# PBANKA_1464900, rhoptry neck protein 3, putative, Plasmodium berghei

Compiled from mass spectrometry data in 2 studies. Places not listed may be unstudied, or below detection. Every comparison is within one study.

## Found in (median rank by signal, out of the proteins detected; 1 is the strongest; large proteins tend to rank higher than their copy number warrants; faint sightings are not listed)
- schizonts	no. 220 of 1800 (1 study)
- salivary gland (Anopheles gambiae with Plasmodium berghei)	no. 1900 of 3000 (1 study)

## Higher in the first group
- salivary glands of adult female Anopheles gambiae mosquitoes; Plasmodium berghei infection vs uninfected: quantified only in P. berghei infected (n=3)